Escherichia coli fliN, Flagellar motor switch protein FliN

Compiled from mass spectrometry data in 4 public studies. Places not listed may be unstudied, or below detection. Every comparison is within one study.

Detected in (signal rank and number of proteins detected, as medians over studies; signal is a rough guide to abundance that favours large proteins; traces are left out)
  biofilm: rank 490 of 2400 (1 study)

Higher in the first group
  miaA deletion vs wild type [extraintestinal pathogenic Escherichia coli strain UTI89 grown in LB to mid-log phase]: 1.9-fold (n=3)
  nitroxoline-resistant mutant M7 vs wild type [Escherichia coli ATCC 25922 grown to early stationary phase in Mueller-Hinton broth]: 3.1-fold (n=4)
  mnmA deletion vs wild type [Escherichia coli BW25113 cells grown anaerobically in LB with nitrate]: 2.2-fold (n=3)

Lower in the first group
  nitroxoline-resistant mutant M10 vs wild type [Escherichia coli ATCC 25922 grown to early stationary phase in Mueller-Hinton broth]: 12-fold (n=4)